## Whole-cell proteome of a Francisella novicida U112 mtvS1 nonsense mutant in exponential growth (rows 1–436 of 1310)

MtvS1 (FTN_1238, a YecA-family protein) is a small factor that binds RNA polymerase and is needed for stationary-phase induction of the type V-A CRISPR-Cas locus in Francisella novicida. In this mutant, three stop codons placed after codon 10 of mtvS1 abolish the protein. Mutant cells were grown to exponential phase in brain heart infusion broth, and whole-cell lysates were analysed by label-free mass spectrometry.

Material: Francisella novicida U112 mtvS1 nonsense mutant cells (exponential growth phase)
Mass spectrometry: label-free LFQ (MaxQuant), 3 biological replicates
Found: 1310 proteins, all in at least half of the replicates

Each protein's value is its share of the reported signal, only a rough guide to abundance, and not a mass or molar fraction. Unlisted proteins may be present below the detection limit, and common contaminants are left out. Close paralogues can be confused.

| Symbol | Protein | Amount (%) |
| --- | --- | --- |
| tuf | Elongation factor Tu | 3.7 |
| rplL | Large ribosomal subunit protein bL12 | 3.4 |
| acpP | Acyl carrier protein | 1.4 |
| hupB | DNA-binding protein HU-beta | 1.4 |
| rpmB | Large ribosomal subunit protein bL28 | 1.3 |
| rpsC | Small ribosomal subunit protein uS3 | 1.1 |
| rpsI | Small ribosomal subunit protein uS9 | 1 |
| rplA | Large ribosomal subunit protein uL1 | 1 |
| rplE | Large ribosomal subunit protein uL5 | 0.98 |
| FTN_0714 | PKD/Chitinase domain-containing protein | 0.98 |
| rpsP | Small ribosomal subunit protein bS16 | 0.93 |
| rplF | Large ribosomal subunit protein uL6 | 0.83 |
| rpsD | Small ribosomal subunit protein uS4 | 0.83 |
| rplY | Large ribosomal subunit protein bL25 | 0.81 |
| fusA | Elongation factor G | 0.8 |
| rplK | Large ribosomal subunit protein uL11 | 0.79 |
| rpsG | Small ribosomal subunit protein uS7 | 0.79 |
| rpsS | Small ribosomal subunit protein uS19 | 0.78 |
| rplN | Large ribosomal subunit protein uL14 | 0.77 |
| rplQ | Large ribosomal subunit protein bL17 | 0.77 |
| rpsJ | Small ribosomal subunit protein uS10 | 0.77 |
| rplX | Large ribosomal subunit protein uL24 | 0.75 |
| rplP | Large ribosomal subunit protein uL16 | 0.75 |
| rplV | Large ribosomal subunit protein uL22 | 0.74 |
| rpsA | Small ribosomal subunit protein bS1 | 0.73 |
| rpsT | Small ribosomal subunit protein bS20 | 0.72 |
| gdhA | Glutamate dehydrogenase | 0.69 |
| rplU | Large ribosomal subunit protein bL21 | 0.69 |
| rpmC | Large ribosomal subunit protein uL29 | 0.67 |
| rplO | Large ribosomal subunit protein uL15 | 0.67 |
| rpsF | Small ribosomal subunit protein bS6 | 0.67 |
| cspC | Cold shock protein, DNA-binding | 0.66 |
| rplD | Large ribosomal subunit protein uL4 | 0.66 |
| rplS | Large ribosomal subunit protein bL19 | 0.65 |
| rpsB | Small ribosomal subunit protein uS2 | 0.64 |
| rplI | Large ribosomal subunit protein bL9 | 0.63 |
| rplJ | Large ribosomal subunit protein uL10 | 0.63 |
| mdh | Malate dehydrogenase | 0.61 |
| FTN_0958 | Glutathione-dependent peroxiredoxin | 0.6 |
| rplR | Large ribosomal subunit protein uL18 | 0.6 |
| groEL | Chaperonin GroEL | 0.58 |
| tsf | Elongation factor Ts | 0.58 |
| rplW | Large ribosomal subunit protein uL23 | 0.57 |
| rplB | Large ribosomal subunit protein uL2 | 0.56 |
| rpsM | Small ribosomal subunit protein uS13 | 0.56 |
| rpsL | Small ribosomal subunit protein uS12 | 0.56 |
| tig | Trigger factor | 0.56 |
| atpA | ATP synthase subunit alpha | 0.55 |
| rpsK | Small ribosomal subunit protein uS11 | 0.55 |
| rpsR | Small ribosomal subunit protein bS18 | 0.54 |
| fopA | OmpA family protein | 0.54 |
| rpsE | Small ribosomal subunit protein uS5 | 0.53 |
| FTN_1465 | Two-component response regulator | 0.52 |
| rpsQ | Small ribosomal subunit protein uS17 | 0.52 |
| ftsZ | Cell division protein FtsZ | 0.51 |
| rplT | Large ribosomal subunit protein bL20 | 0.51 |
| rpsH | Small ribosomal subunit protein uS8 | 0.51 |
| accB | Biotin carboxyl carrier protein of acetyl-CoA carboxylase | 0.5 |
| rplC | Large ribosomal subunit protein uL3 | 0.48 |
| gapA | Glyceraldehyde-3-phosphate dehydrogenase | 0.48 |
| FTN_0119 | Uncharacterized protein | 0.47 |
| rpmA | Large ribosomal subunit protein bL27 | 0.47 |
| rplM | Large ribosomal subunit protein uL13 | 0.46 |
| FTN_0973 | Peroxiredoxin of the AhpC/TSA family | 0.46 |
| sucD | Succinate--CoA ligase | 0.44 |
| rpmF | Large ribosomal subunit protein bL32 | 0.44 |
| sucC | Succinate--CoA ligase [ADP-forming] subunit beta | 0.43 |
| atpD | ATP synthase subunit beta | 0.43 |
| ppa | Inorganic pyrophosphatase | 0.43 |
| rpsO | Small ribosomal subunit protein uS15 | 0.42 |
| rpmH | Large ribosomal subunit protein bL34 | 0.42 |
| sodB | Superoxide dismutase | 0.41 |
| FTN_0771 | Protein-disulfide isomerase | 0.4 |
| rpmI | Large ribosomal subunit protein bL35 | 0.4 |
| groES | Co-chaperonin GroES | 0.4 |
| uspA | Universal stress protein | 0.39 |
| fabl | Enoyl-[acyl-carrier-protein] reductase | 0.39 |
| rpsN | Small ribosomal subunit protein uS14 | 0.38 |
| rpoC | DNA-directed RNA polymerase subunit beta' | 0.37 |
| FTN_0427 | Uncharacterized protein | 0.36 |
| rpmG | Large ribosomal subunit protein bL33 | 0.34 |
| ilvC | ketol-acid reductoisomerase | 0.34 |
| FTN_1101 | Uncharacterized protein | 0.33 |
| hfq | RNA-binding protein Hfq | 0.33 |
| ndk | Nucleoside diphosphate kinase | 0.33 |
| FTN_0772 | Peptidyl-prolyl cis-trans isomerase FKBP-type N-terminal domain-containing protein | 0.33 |
| aceE | Pyruvate dehydrogenase E1 component | 0.32 |
| dnaK | Chaperone protein DnaK | 0.32 |
| FTN_1734 | Uncharacterized protein | 0.31 |
| accC | Biotin carboxylase | 0.3 |
| rpmE | Large ribosomal subunit protein bL31 | 0.3 |
| acnA | Aconitate hydratase | 0.29 |
| lpdA | Dihydrolipoyl dehydrogenase | 0.28 |
| ppiC | Peptidyl-prolyl cis-trans isomerase C | 0.27 |
| pdxS | Pyridoxal 5'-phosphate synthase subunit PdxS | 0.27 |
| deoD | Uridine phosphorylase | 0.27 |
| FTN_1415 | Thioredoxin | 0.27 |
| eno | Enolase | 0.26 |
| FTN_1451 | Uncharacterized protein | 0.24 |
| rpoA1 | DNA-directed RNA polymerase subunit alpha 1 | 0.24 |
| fbaA | Fructose-1,6-bisphosphate aldolase | 0.24 |
| rpsU | Small ribosomal subunit protein bS21 | 0.24 |
| gpmI | 2,3-bisphosphoglycerate-independent phosphoglycerate mutase | 0.23 |
| ugpQ | Glycerophosphoryl diester phosphodiesterase | 0.23 |
| fabF | 3-oxoacyl-[acyl-carrier-protein] synthase 2 | 0.22 |
| FTN_1296 | Ribosome hibernation promoting factor | 0.22 |
| atpF | ATP synthase subunit b | 0.22 |
| iglC | Intracellular growth locus protein C | 0.22 |
| rpoA2 | DNA-directed RNA polymerase subunit alpha 2 | 0.22 |
| frr | Ribosome-recycling factor | 0.22 |
| cyoB | Cytochrome bo(3) ubiquinol oxidase subunit 1 | 0.2 |
| pyk | Pyruvate kinase | 0.2 |
| sdhB | Fumarate reductase iron-sulfur subunit | 0.2 |
| rpoB | DNA-directed RNA polymerase subunit beta | 0.2 |
| FTN_0907 | serine-type D-Ala-D-Ala carboxypeptidase | 0.19 |
| rpmD | Large ribosomal subunit protein uL30 | 0.19 |
| aceF | Acetyltransferase component of pyruvate dehydrogenase complex | 0.19 |
| gltA | Citrate synthase | 0.19 |
| efp | Elongation factor P | 0.19 |
| sucB | Dihydrolipoyllysine-residue succinyltransferase component of 2-oxoglutarate dehydrogenase complex | 0.19 |
| FTN_0471 | NADPH-dependent FMN reductase | 0.19 |
| sdhA | Succinate dehydrogenase flavoprotein subunit | 0.18 |
| rpoZ | DNA-directed RNA polymerase subunit omega | 0.18 |
| glnA | Glutamine synthetase | 0.18 |
| topA | DNA topoisomerase 1 | 0.17 |
| FTN_0893 | Uncharacterized protein | 0.17 |
| tpiA | Triosephosphate isomerase | 0.17 |
| pepO | M13 family metallopeptidase | 0.17 |
| bfr | Bacterioferritin | 0.16 |
| htpG | Chaperone protein HtpG | 0.16 |
| FTN_1146 | Aminotransferase | 0.16 |
| FTN_0856 | Thioredoxin | 0.16 |
| ompH | Outer membrane protein OmpH | 0.16 |
| yajC | Sec translocon accessory complex subunit YajC | 0.16 |
| pepA | Probable cytosol aminopeptidase | 0.16 |
| prfB | Peptide chain release factor 2 | 0.16 |
| FTN_1643 | Glutaredoxin | 0.16 |
| pal | Peptidoglycan-associated lipoprotein, OmpA family | 0.15 |
| FTN_0841 | D-lactate dehydratase | 0.15 |
| pnp | Polyribonucleotide nucleotidyltransferase | 0.15 |
| gyrB | DNA gyrase subunit B | 0.15 |
| gor | Glutathione reductase | 0.15 |
| atpC | ATP synthase epsilon chain | 0.15 |
| FTN_1621 | Predicted NAD/FAD-dependent oxidoreductase | 0.15 |
| icd | Isocitrate dehydrogenase | 0.15 |
| infB | Translation initiation factor IF-2 | 0.15 |
| FTN_1109 | Rhodanese-like family protein | 0.14 |
| FTN_1196 | Nucleoid-associated protein FTN_1196 | 0.14 |
| minD | Septum site-determining protein MinD | 0.14 |
| pgk | Phosphoglycerate kinase | 0.14 |
| aroK | Shikimate kinase | 0.14 |
| clpP | ATP-dependent Clp protease proteolytic subunit | 0.14 |
| infA | Translation initiation factor IF-1 | 0.14 |
| tktA | Transketolase | 0.14 |
| aroG | Phospho-2-dehydro-3-deoxyheptonate aldolase | 0.14 |
| nusG | Transcription termination/antitermination protein NusG | 0.14 |
| fabG | 3-oxoacyl-[acyl-carrier-protein] reductase | 0.13 |
| FTN_0410 | Aminotransferase | 0.13 |
| accD | Acetyl-coenzyme A carboxylase carboxyl transferase subunit beta | 0.13 |
| glyA | Serine hydroxymethyltransferase | 0.13 |
| greA | Transcription elongation factor GreA | 0.13 |
| dnaN | Beta sliding clamp | 0.13 |
| kbl | 2-amino-3-ketobutyrate coenzyme A ligase | 0.13 |
| leuS | Leucine--tRNA ligase | 0.13 |
| wbtE | UDP-glucose/GDP-mannose dehydrogenase family protein | 0.13 |
| secB2 | Protein-export protein SecB 2 | 0.13 |
| iglA | Intracellular growth locus protein A | 0.13 |
| FTN_0720 | Transcriptional regulator, IclR family | 0.13 |
| guaB | Inosine-5-monophosphate dehydrogenase | 0.13 |
| nusA | Transcription termination/antitermination protein NusA | 0.12 |
| FTN_1748 | Ferredoxin | 0.12 |
| rne | Ribonuclease E | 0.12 |
| FTN_0044 | Uncharacterized protein | 0.12 |
| aspS | Aspartate--tRNA(Asp/Asn) ligase | 0.12 |
| fabD | Malonyl CoA-acyl carrier protein transacylase | 0.12 |
| accA | Acetyl-coenzyme A carboxylase carboxyl transferase subunit alpha | 0.11 |
| hslU | ATP-dependent protease ATPase subunit HslU | 0.11 |
| FTN_1380 | Aspartate/tyrosine/aromatic aminotransferase | 0.11 |
| FTN_0839 | Succinylglutamate desuccinylase/Aspartoacylase catalytic domain-containing protein | 0.11 |
| atpG | ATP synthase gamma chain | 0.11 |
| grxB | Glutaredoxin 2 | 0.11 |
| FTN_0855 | Uncharacterized protein | 0.11 |
| ftnA | Ferritin | 0.11 |
| FTN_1444 | Ornithine cyclodeaminase | 0.11 |
| nrdA | Ribonucleoside-diphosphate reductase | 0.1 |
| maeA | NAD-dependent malic enzyme | 0.1 |
| ilvD | Dihydroxy-acid dehydratase | 0.1 |
| atpH | ATP synthase subunit delta | 0.1 |
| adk | Adenylate kinase | 0.1 |
| FTN_0911 | Glycosyl hydrolases family 31 protein | 0.1 |
| FTN_0915 | Uncharacterized protein | 0.1 |
| fkpB | Peptidyl-prolyl cis-trans isomerase | 0.099 |
| nuoF | NADH-quinone oxidoreductase subunit F | 0.097 |
| FTN_1448 | Uncharacterized protein | 0.095 |
| FTN_1442 | Uncharacterized protein | 0.095 |
| grxA | Glutaredoxin 1 | 0.095 |
| rsmA | Ribosomal RNA small subunit methyltransferase A | 0.095 |
| sucA | 2-oxoglutarate dehydrogenase complex, E1 component, 2-oxoglutarate decarboxylase | 0.094 |
| infC | Translation initiation factor IF-3 | 0.094 |
| iglB | Intracellular growth locus protein B | 0.094 |
| ilvB | Acetolactate synthase | 0.094 |
| FTN_0921 | Peptidyl-prolyl cis-trans isomerase | 0.093 |
| FTN_0957 | Short chain dehydrogenase | 0.092 |
| glmM | Phosphoglucosamine mutase | 0.091 |
| FTN_1044 | Threonine synthase | 0.089 |
| rsfS | Ribosomal silencing factor RsfS | 0.089 |
| gcvH | Glycine cleavage system H protein | 0.088 |
| grpE | Protein GrpE | 0.087 |
| FTN_1346 | Inositol-1-monophosphatase | 0.087 |
| clpB | Chaperone protein ClpB | 0.087 |
| FTN_1016 | Uncharacterized protein | 0.087 |
| FTN_0715 | Uncharacterized protein | 0.086 |
| FTN_0825 | Aldo/keto reductase family protein | 0.085 |
| pheT | Phenylalanine--tRNA ligase beta subunit | 0.085 |
| tyrS | Tyrosine--tRNA ligase | 0.084 |
| FTN_0983 | ribonucleoside-diphosphate reductase | 0.084 |
| appC | Cytochrome bd-II terminal oxidase subunit I | 0.084 |
| FTN_0861 | 8-amino-7-oxononanoate synthase | 0.084 |
| putA | Bifunctional protein PutA | 0.083 |
| fmt | Methionyl-tRNA formyltransferase | 0.083 |
| FTN_0279 | Oxidoreductase | 0.082 |
| rpoD | RNA polymerase sigma factor RpoD | 0.082 |
| hslV | ATP-dependent protease HslVU, peptidase subunit | 0.081 |
| nuoG | NADH-quinone oxidoreductase | 0.08 |
| ffh | Signal recognition particle protein | 0.08 |
| nuoB | NADH-quinone oxidoreductase subunit B | 0.079 |
| sspA | Stringent starvation protein A | 0.079 |
| FTN_0040 | Uncharacterized protein | 0.079 |
| purA | Adenylosuccinate synthetase | 0.079 |
| miaB | tRNA-2-methylthio-N(6)-dimethylallyladenosine synthase | 0.078 |
| ssb | Single-stranded DNA-binding protein | 0.078 |
| serS | Serine--tRNA ligase | 0.078 |
| FTN_1433 | Uncharacterized protein | 0.077 |
| plsX | Phosphate acyltransferase | 0.076 |
| ftsA | Cell division protein FtsA | 0.076 |
| proQ | Activator of osmoprotectant transporter ProP | 0.075 |
| gyrA | DNA gyrase subunit A | 0.074 |
| pcp | Pyrrolidone-carboxylate peptidase | 0.074 |
| FTN_0408 | Mannose-6-phosphate isomerase | 0.074 |
| msrA | Peptide methionine sulfoxide reductase MsrA | 0.073 |
| FTN_0854 | Amidinotransferase | 0.072 |
| bipA | Large ribosomal subunit assembly factor BipA | 0.071 |
| ettA | Energy-dependent translational throttle protein EttA | 0.071 |
| nuoC | NADH-quinone oxidoreductase subunit C | 0.071 |
| cphA | Cyanophycin synthetase | 0.07 |
| secB1 | Protein-export protein SecB 1 | 0.07 |
| cphB | Cyanophycinase | 0.07 |
| glmU | Bifunctional protein GlmU | 0.07 |
| glpK | Glycerol kinase | 0.07 |
| rho | Transcription termination factor Rho | 0.069 |
| wbtH | asparagine synthase (glutamine-hydrolyzing) | 0.068 |
| glmS | Glutamine--fructose-6-phosphate aminotransferase [isomerizing] | 0.068 |
| ispH | 4-hydroxy-3-methylbut-2-enyl diphosphate reductase | 0.068 |
| alaS | Alanine--tRNA ligase | 0.068 |
| FTN_1342 | Uncharacterized protein | 0.068 |
| FTN_0753 | Uncharacterized protein | 0.067 |
| thrS | Threonine--tRNA ligase | 0.067 |
| clpX | ATP-dependent Clp protease ATP-binding subunit ClpX | 0.067 |
| proS | Proline--tRNA ligase | 0.067 |
| FTN_0765 | Choloylglycine hydrolase family protein | 0.067 |
| pheS | Phenylalanine--tRNA ligase alpha subunit | 0.067 |
| trxB | Thioredoxin reductase | 0.066 |
| recA | Protein RecA | 0.066 |
| coaE | Dephospho-CoA kinase | 0.066 |
| pepB | Cytosol aminopeptidase | 0.065 |
| sufC | SufS activator complex, sufC subunit | 0.065 |
| FTN_0022 | Histidine acid phosphatase | 0.064 |
| purH | Bifunctional purine biosynthesis protein PurH | 0.064 |
| nadA | quinolinate synthase | 0.064 |
| mdaB | NADPH-quinone reductase (Modulator of drug activity B) | 0.064 |
| lpxD | UDP-3-O-acylglucosamine N-acyltransferase | 0.063 |
| lon | Lon protease | 0.063 |
| tolQ | Group A colicin translocation tolQ protein | 0.062 |
| FTN_0033 | chorismate mutase | 0.062 |
| leuA | 2-isopropylmalate synthase | 0.062 |
| deaD | ATP-dependent RNA helicase DeaD | 0.061 |
| FTN_1074 | X-prolyl aminopeptidase 2 | 0.061 |
| ileS | Isoleucine--tRNA ligase | 0.061 |
| FTN_0183 | Manganese/Zinc/Iron chelate uptake transporter family protein | 0.06 |
| lysU | Lysine--tRNA ligase | 0.06 |
| glnS | glutamine--tRNA ligase | 0.06 |
| FTN_1445 | Uncharacterized protein | 0.06 |
| fumA | Fumarate hydratase class I | 0.06 |
| gltX | Glutamate--tRNA ligase | 0.06 |
| nuoE | NADH-quinone oxidoreductase subunit E | 0.059 |
| gcvH1 | Glycine cleavage system H protein | 0.059 |
| FTN_1093 | Uncharacterized protein | 0.059 |
| nuoD | NADH-quinone oxidoreductase subunit D | 0.058 |
| FTN_1210 | Ribokinase, pfkB family | 0.058 |
| FTN_1020 | Uncharacterized protein | 0.058 |
| FTN_0109 | Uncharacterized protein | 0.057 |
| FTN_1133 | Uncharacterized protein | 0.057 |
| FTN_0575 | Uncharacterized protein | 0.056 |
| glyS | Glycine--tRNA ligase beta subunit | 0.056 |
| argS | Arginine--tRNA ligase | 0.056 |
| metK | S-adenosylmethionine synthase | 0.055 |
| kdsA | 2-dehydro-3-deoxyphosphooctonate aldolase | 0.055 |
| FTN_1029 | Glyoxalase | 0.055 |
| FTN_1688 | Uncharacterized protein | 0.055 |
| cysS | Cysteine--tRNA ligase | 0.054 |
| pdxT | Pyridoxal 5'-phosphate synthase subunit PdxT | 0.054 |
| minE | Cell division topological specificity factor | 0.054 |
| pyrG | CTP synthase | 0.053 |
| sdhC | Succinate dehydrogenase cytochrome b556 subunit | 0.053 |
| pcm | Protein-L-isoaspartate O-methyltransferase | 0.053 |
| FTN_0065 | Uncharacterized protein | 0.053 |
| rlmD | 23S rRNA (uracil(1939)-C(5))-methyltransferase RlmD | 0.053 |
| erpA | Iron-sulfur cluster insertion protein ErpA | 0.053 |
| apt | Adenine phosphoribosyltransferase | 0.052 |
| FTN_0908 | UPF0250 protein FTN_0908 | 0.052 |
| katG | Catalase-peroxidase | 0.052 |
| prsA | Ribose-phosphate pyrophosphokinase | 0.052 |
| rimO | Ribosomal protein uS12 methylthiotransferase RimO | 0.052 |
| fabH | Beta-ketoacyl-[acyl-carrier-protein] synthase III | 0.052 |
| secG | Protein-export membrane protein SecG | 0.052 |
| FTN_0149 | Peptidase M14 domain-containing protein | 0.052 |
| metG | Methionine--tRNA ligase | 0.052 |
| ppx | Exopolyphosphatase | 0.051 |
| FTN_0710 | Type I restriction enzyme endonuclease subunit | 0.051 |
| wbtF | NAD dependent epimerase | 0.051 |
| mglB | Macrophage growth locus, subunit B | 0.051 |
| glyQ | Glycine--tRNA ligase alpha subunit | 0.051 |
| gatA | Glutamyl-tRNA(Gln) amidotransferase subunit A | 0.051 |
| plsY | Glycerol-3-phosphate acyltransferase | 0.05 |
| cas9 | CRISPR-associated endonuclease Cas9 | 0.05 |
| gatB | Aspartyl/glutamyl-tRNA(Asn/Gln) amidotransferase subunit B | 0.05 |
| trpC | Multifunctional fusion protein | 0.05 |
| FTN_1367 | Uncharacterized protein | 0.049 |
| FTN_1382 | Uncharacterized protein | 0.049 |
| FTN_1028 | Probable transcriptional regulatory protein FTN_1028 | 0.048 |
| birA | Bifunctional ligase/repressor BirA | 0.048 |
| ilvE | Branched-chain-amino-acid aminotransferase | 0.048 |
| FTN_0874 | Iron-sulfur cluster carrier protein | 0.048 |
| cydB | Cytochrome bd-I terminal oxidase subunit II | 0.048 |
| leuD | 3-isopropylmalate dehydratase small subunit | 0.048 |
| ddl | D-alanine--D-alanine ligase | 0.048 |
| coaX | Type III pantothenate kinase | 0.047 |
| FTN_0091 | Uncharacterized protein | 0.047 |
| secE | Protein translocase subunit SecE | 0.047 |
| FTN_0292 | Uncharacterized protein | 0.047 |
| FTN_0429 | Uncharacterized protein | 0.047 |
| ychF | Ribosome-binding ATPase YchF | 0.046 |
| bamA | Outer membrane protein assembly factor BamA | 0.046 |
| lpxA | UDP-N-acetylglucosamine acyltransferase | 0.046 |
| lipA | Lipoyl synthase | 0.046 |
| carA | Carbamoyl phosphate synthase small chain | 0.046 |
| FTN_0077 | Uncharacterized protein | 0.046 |
| FTN_0340 | Uncharacterized protein | 0.046 |
| leuC | 3-isopropylmalate dehydratase | 0.046 |
| potG | Spermidine/putrescine import ATP-binding protein PotA | 0.046 |
| FTN_0322 | VacJ like lipoprotein | 0.046 |
| lepA | Elongation factor 4 | 0.045 |
| udhA | Soluble pyridine nucleotide transhydrogenase | 0.045 |
| minC | Probable septum site-determining protein MinC | 0.045 |
| gcvPA | Probable glycine dehydrogenase (decarboxylating) subunit 1 | 0.045 |
| hemE | Uroporphyrinogen decarboxylase | 0.045 |
| cyoA | Ubiquinol oxidase subunit 2 | 0.045 |
| FTN_0869 | Uncharacterized protein | 0.045 |
| FTN_0191 | Polar amino acid uptake transporter | 0.045 |
| glgP | Alpha-1,4 glucan phosphorylase | 0.044 |
| carB | Carbamoyl phosphate synthase large chain | 0.044 |
| lpxC | UDP-3-O-acyl-N-acetylglucosamine deacetylase | 0.044 |
| glpD | Glycerol-3-phosphate dehydrogenase | 0.044 |
| FTN_0964 | Dehydrogenase | 0.044 |
| FTN_0430 | Type IV secretion system putative lipoprotein virB7 | 0.044 |
| FTN_0275 | Uncharacterized protein | 0.044 |
| frgA | Siderophore biosynthesis protein | 0.043 |
| FTN_0974 | Haloacid dehalogenase-like hydrolase | 0.043 |
| adhC | S-(hydroxymethyl)glutathione dehydrogenase | 0.043 |
| gplX | Fructose-1,6-bisphosphatase | 0.043 |
| dcd | dCTP deaminase | 0.043 |
| secA | Protein translocase subunit SecA | 0.042 |
| purB | adenylosuccinate lyase | 0.042 |
| FTN_0547 | Probable Fe(2+)-trafficking protein | 0.042 |
| FTN_1719 | Formate dehydrogenase | 0.042 |
| gloA | lactoylglutathione lyase | 0.042 |
| FTN_1049 | Oxidoreductase | 0.041 |
| trpB | Tryptophan synthase beta chain | 0.041 |
| guaA | GMP synthase [glutamine-hydrolyzing] | 0.041 |
| FTN_0131 | Uncharacterized protein | 0.041 |
| cynT | Carbonic anhydrase | 0.041 |
| FTN_0203 | Uncharacterized protein | 0.041 |
| valS | Valine--tRNA ligase | 0.041 |
| prlC | oligopeptidase A | 0.04 |
| sufB | SufS activator complex, sufB subunit | 0.04 |
| FTN_0323 | BolA family protein | 0.04 |
| mglA | Macrophage growth locus, protein A | 0.04 |
| deoB | Phosphopentomutase | 0.04 |
| FTN_0444 | Uncharacterized protein | 0.04 |
| FTN_0595 | Uncharacterized protein | 0.039 |
| FTN_0157 | Uncharacterized protein | 0.039 |
| FTN_0782 | Uncharacterized protein | 0.039 |
| FTN_0791 | Uncharacterized protein | 0.039 |
| FTN_0788 | Uncharacterized protein | 0.038 |
| gcvT | Aminomethyltransferase | 0.038 |
| fimV | Type IV pili, pilus assembly protein | 0.038 |
| uppS | Ditrans,polycis-undecaprenyl-diphosphate synthase ((2E,6E)-farnesyl-diphosphate specific) | 0.038 |
| ilvN | acetolactate synthase | 0.038 |
| yidC | Membrane protein insertase YidC | 0.038 |
| FTN_0504 | Lysine decarboxylase | 0.037 |
| rbfA | Ribosome-binding factor A | 0.036 |
| pgi | Glucose-6-phosphate isomerase | 0.036 |
| FTN_0042 | Uncharacterized protein | 0.036 |
| FTN_1021 | Phosphoribosyl-AMP cyclohydrolase | 0.036 |
| talA | Transaldolase | 0.036 |
| prfA | Peptide chain release factor 1 | 0.036 |
| FTN_1735 | Uncharacterized protein | 0.036 |
| FTN_0963 | aldehyde dehydrogenase (NAD(+)) | 0.036 |
| serC | Phosphoserine aminotransferase | 0.036 |
| rph | Ribonuclease PH | 0.036 |
| FTN_1390 | Zn-dependent hydrolase | 0.036 |
| FTN_1009 | Succinylglutamate desuccinylase/Aspartoacylase catalytic domain-containing protein | 0.036 |
| FTN_0141 | ABC transporter, ATP-binding protein | 0.036 |
| gcvPB | Probable glycine dehydrogenase (decarboxylating) subunit 2 | 0.035 |
| FTN_0643 | Uncharacterized protein | 0.035 |
| FTN_1111 | Mur ligase family protein | 0.035 |
| pilM | Type IV pili, pilus assembly protein | 0.035 |
| metN | Methionine uptake transporter (MUT) family protein | 0.035 |
| FTN_0618 | ROK family protein | 0.035 |
| purM | Phosphoribosylformylglycinamidine cyclo-ligase | 0.035 |
| hemL | Glutamate-1-semialdehyde 2,1-aminomutase | 0.035 |
| gatC | Glu-tRNAGln amidotransferase C subunit | 0.034 |
| FTN_1279 | Uncharacterized protein | 0.034 |
| nuoI | NADH-quinone oxidoreductase subunit I | 0.034 |
| prmB | Ribosomal protein uL3 glutamine methyltransferase | 0.034 |
| ubiG | Ubiquinone biosynthesis O-methyltransferase | 0.033 |
| purL | Phosphoribosylformylglycinamidine synthase | 0.033 |
| cydA | Cytochrome bd-I terminal oxidase subunit I | 0.033 |
| FTN_1542 | UPF0246 protein FTN_1542 | 0.033 |
| thrC | Threonine synthase | 0.032 |
| mnmG | tRNA uridine 5-carboxymethylaminomethyl modification enzyme MnmG | 0.032 |
| cutC | PF03932 family protein CutC | 0.032 |
| parB | Chromosome partition protein B | 0.032 |
| aroH | chorismate mutase | 0.032 |
| rimP | Ribosome maturation factor RimP | 0.032 |
| ostA2 | LPS-assembly protein LptD | 0.032 |

Translation machinery dominates: elongation factors Tu, G and Ts sit alongside many ribosomal proteins. The chaperones GroEL and trigger factor and the outer membrane protein FopA also rank highly.